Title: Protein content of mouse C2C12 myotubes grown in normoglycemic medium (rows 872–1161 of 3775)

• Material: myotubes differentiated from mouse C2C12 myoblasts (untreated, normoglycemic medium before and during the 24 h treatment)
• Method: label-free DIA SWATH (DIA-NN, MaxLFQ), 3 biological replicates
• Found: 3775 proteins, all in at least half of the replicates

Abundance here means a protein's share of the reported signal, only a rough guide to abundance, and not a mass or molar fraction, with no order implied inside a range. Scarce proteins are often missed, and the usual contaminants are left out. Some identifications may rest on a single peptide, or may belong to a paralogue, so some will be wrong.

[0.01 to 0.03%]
gene name	accession
Acin1	Q9JIX8
Acly	Q91V92
Acta1	P68134
Adsl	P54822
Adss1	P28650
Agpat3	Q9D517
Ahcyl1	Q80SW1
Aifm1	Q9Z0X1
Akap2	Akap2
Akr1e2	Q9DCT1
Ankfy1	Q810B6
Anxa11	P97384
Ap1g1	P22892
Ap2a2	P17427
Ap3d1	O54774
Apbb2	Q9DBR4
Apex1	P28352
Arf1	P84078
Arhgap1	Q5FWK3
Arl1	P61211
Arl3	Q9WUL7
Arl8a	Q8VEH3
Arpc5l	Q9D898
Asns	Q61024
Asph	Q8BSY0
Atp1b3	P97370
Atp5mj	P56379
Atxn10	P28658
Bag3	Q9JLV1
Bag6	Q9Z1R2
Bgn	P28653
Bicra	F8VPZ9
Blmh	Q8R016
Bzw1	Q9CQC6
Carhsp1	Q9CR86
Casp6	O08738
Cast	P51125
Cav1	P49817
Cbx3	P23198
Ccdc190	Q3URK1
Chmp4b	Q9D8B3
Cisd1	Q91WS0
Clip1	Q922J3
Cnn1	Q08091
Col1a1	P11087
Cope	O89079
Cops6	O88545
Cops8	Q8VBV7
Copz1	P61924
Cpne1	Q8C166
Cpq	Q9WVJ3
Cpt1a	P97742
Crk	Q64010
Crtap	Q9CYD3
Ctnnb1	Q02248
Ctsz	Q9WUU7
Dazap1	Q9JII5
Dbn1	Q9QXS6
Dcaf5	Q80T85
Dcakd	Q8BHC4
Ddt	O35215
Denr	Q9CQJ6
Dhfr	P00375
Dhx15	O35286
Dnm1	P39053
Dnm1l	Q8K1M6
Dync1i2	O88487
Dync1li1	Q8R1Q8
Eftud2	O08810
Ehd1	Q9WVK4
Eif3d	O70194
Eif3k	Q9DBZ5
Eif4a2	P10630
Eif4g1	Q6NZJ6
Eif4g2	Q62448
Eif4h	Q9WUK2
Emd	O08579
Erp29	P57759
Ewsr1	Q61545
Fasn	P19096
Fdps	Q920E5
Fech	P22315
Fis1	Q9CQ92
Fmo1	P50285
Gamt	O35969
Get4	Q9D1H7
Gfus	P23591
Glg1	Q61543
Glipr2	Q9CYL5
Gmfb	Q9CQI3
Gmps	Q3THK7
Gnai3	Q9DC51
Gnas	Gnas
Gng12	Q9DAS9
Gnl1	P36916
Golt1b	Q9CR60
Gps1	Q99LD4
Gspt1	Q8R050
Gstm2	P15626
Gys1	Q9Z1E4
Hdac1	O09106
Hgs	Q99LI8
Hk2	O08528
Hp1bp3	Q3TEA8
Hsd17b4	P51660
Hspa4l	P48722
Hspb8	Q9JK92
Htra2	Q9JIY5
Iars2	Q8BIJ6
Idh3g	P70404
Ifi204	P0DOV2
Ifih1	Q8R5F7
Ilf2	Q9CXY6
Ilf3	Q9Z1X4
Immt	Q8CAQ8
Impa1	O55023
Kank2	Q8BX02
Kif5b	Q61768
Kpna3	O35344
Lamb1	P02469
Lgmn	O89017
Lin54	Q571G4
Lonp1	Q8CGK3
Lrpprc	Q6PB66
Lrrc7	Q80TE7
Lsm3	P62311
Lsm7	Q9CQQ8
Lsm8	Q6ZWM4
Lta4h	P24527
Lypla1	P97823
Lzic	Q8K3C3
Lztfl1	Q9JHQ5
M6pr	P24668
Maoa	Q64133
Map2k1	P31938
Mapk3	Q63844
Mapre3	Q6PER3
Marcks	P26645
Mat2a	Q3THS6
Matr3	Q8K310
Mavs	Q8VCF0
Mccc1	Q99MR8
Mcm3	P25206
Mcm6	P97311
Mcts1	Q9DB27
Mcu	Q3UMR5
Mnda	Mnda
Mt2	P02798
Mtarc2	Q922Q1
Mtdh	Q80WJ7
Mthfd1	Q922D8
Mthfd1l	Q3V3R1
Mtpn	P62774
Mybph	P70402
Mycbp	Q9EQS3
Myh10	Q61879
Myh4	Q5SX39
Myl9	Q9CQ19
Naa15	Q80UM3
Nampt	Q99KQ4
Napa	Q9DB05
Ncam1	P13595
Ndufa10	Q99LC3
Ndufa12	Q7TMF3
Ndufb10	Q9DCS9
Ndufb11	O09111
Ndufb6	Q3UIU2
Ndufc2	Q9CQ54
Ndufs2	Q91WD5
Ndufs3	Q9DCT2
Ndufs7	Q9DC70
Ndufv1	Q91YT0
Nln	Q91YP2
Nmt1	O70310
Nop56	Q9D6Z1
Nop58	Q6DFW4
Npc2	Q9Z0J0
Npepl1	Q6NSR8
Nploc4	P60670
Nsf	P46460
Nt5c	Q9JM14
Nxn	P97346
Oas1a	P11928
Ostf1	Q62422
Oxct1	Q9D0K2
Pabpn1	Q8CCS6
Pacsin2	Q9WVE8
Pak1	O88643
Parva	Q9EPC1
Pck2	Q8BH04
Pcnp	Q6P8I4
Pdcd1lg2	Q9WUL5
Pdcd6	P12815
Pdlim2	Q8R1G6
Pdlim3	O70209
Pfkm	P47857
Pgm2	Q7TSV4
Pigs	Q6PD26
Pitpna	P53810
Plod3	Q9R0E1
Pofut2	Q8VHI3
Por	P37040
Ppp1cb	P62141
Ppp1r12a	Q9DBR7
Ppp2r5e	Q61151
Ppp3ca	P63328
Ppwd1	Q8CEC6
Prdx4	O08807
Prkar1a	Q9DBC7
Psmd3	P14685
Psmd4	O35226
Psmd5	Q8BJY1
Ptbp3	Q8BHD7
Ptgis	O35074
Ptpn11	P35235
Puf60	Q3UEB3
Pura	P42669
Qki	Q9QYS9
Rab2b	P59279
Rab35	Q6PHN9
Rbbp9	O88851
Rbm3	O89086
Rbmxl1	Q91VM5
Rcc2	Q8BK67
Rdx	P26043
Rexo2	Q9D8S4
Rpl36a	P83882
Rps15	P62843
Rtcb	Q99LF4
Rtn3	Q9ES97
RTRAF	Q9CQE8
Ruvbl2	Q9WTM5
Sae1	Q9R1T2
Samm50	Q8BGH2
Sap18	O55128
Sar1a	P36536
Sbds	P70122
Scarb2	O35114
Sec22b	O08547
Sec23a	Q01405
Sec61a1	P61620
Septin11	Q8C1B7
Sfxn3	Q91V61
Sh3glb1	Q9JK48
Slc12a4	Q9JIS8
Slc3a2	P10852
Smarce1	O54941
Smurf1	Q9CUN6
Snrpf	P62307
Snrpg	P62309
Snx12	O70493
Sord	Q64442
Spr	Q64105
Sqor	Q9R112
Srl	Q7TQ48
Srsf5	O35326
Srsf6	Q3TWW8
Stom	P54116
Synpo2	Q91YE8
Tcea1	P10711
Timm13	P62075
Tmed5	Q9CXE7
Tmod3	Q9JHJ0
Tnks1bp1	P58871
Tpp2	Q64514
Trappc3	O55013
Ttc26	Ttc26
Ttll12	Q3UDE2
Txndc12	Q9CQU0
Uba2	Q9Z1F9
Ubap2l	Q80X50
Ube2d3	P61079
Ube2k	P61087
Ube2m	P61082
Ubqln1	Q8R317
Ubtf	P25976
Uggt1	Q6P5E4
Ugp2	Q91ZJ5
Upf1	Q9EPU0
Uqcr10	Q8R1I1
Vapb	Q9QY76
Vcam1	P29533
Wars1	P32921
Wfs1	P56695
Wls	Q6DID7
Xirp1	O70373
Xpnpep1	Q6P1B1
Xpo1	Q6P5F9
Yars1	Q91WQ3
Zranb2	Q9R020